JEQ12_010806 – Desmoplakin, Ovis aries

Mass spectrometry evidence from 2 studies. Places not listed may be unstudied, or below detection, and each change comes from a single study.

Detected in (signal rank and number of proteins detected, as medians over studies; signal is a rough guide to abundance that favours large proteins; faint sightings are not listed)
liver — #970 of 4800 (1 study)

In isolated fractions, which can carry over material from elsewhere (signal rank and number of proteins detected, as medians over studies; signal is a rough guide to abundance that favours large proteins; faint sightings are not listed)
amniotic epithelial cells, microvesicle-depleted culture medium — #120 of 2100 (1 study)
amniotic epithelial cells, culture medium — #140 of 2400 (1 study)